# CNTN1 Contactin-1, Sus scrofa

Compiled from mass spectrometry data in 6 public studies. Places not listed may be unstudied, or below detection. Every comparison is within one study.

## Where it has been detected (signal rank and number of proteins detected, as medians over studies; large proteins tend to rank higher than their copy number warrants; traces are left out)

- caudate nucleus	rank 74 of 5100 (1 study)
- cerebral cortex	rank 84 of 4600 (1 study)
- cerebrospinal fluid	rank 47 of 740 (1 study)
- granulosa cells	rank 110 of 3100 (1 study)
- pituitary gland	rank 580 of 6400 (1 study)
- blood plasma	rank 370 of 1000 (1 study)
- anterior pituitary cells	rank 1900 of 6400 (1 study)
- pancreas	rank 3800 of 6000 (1 study)